# rbbp9 Retinoblastoma-binding protein 9 in Danio rerio

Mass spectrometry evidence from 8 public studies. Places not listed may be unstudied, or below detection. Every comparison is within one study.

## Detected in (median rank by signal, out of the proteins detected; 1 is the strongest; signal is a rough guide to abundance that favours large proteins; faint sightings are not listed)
* liver; #540 of 5200 (1 study)
* PAC2 cells; #980 of 6400 (1 study)
* ventricle; #1300 of 5000 (1 study)
* endothelial cells; #860 of 2000 (1 study)
* sperm; #1400 of 4700 (1 study)
* atrium; #1600 of 5300 (1 study)
* larval trunk; #2100 of 5700 (1 study)
* embryo; #2400 of 3800 (1 study)

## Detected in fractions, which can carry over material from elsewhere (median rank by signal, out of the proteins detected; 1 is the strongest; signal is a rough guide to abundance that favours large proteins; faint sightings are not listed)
* lens, cortex; #380 of 1600 (1 study)

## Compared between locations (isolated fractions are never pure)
* lens of adult wild-type AB zebrafish | lens nucleus vs lens cortex | 1.7× lower (n=3)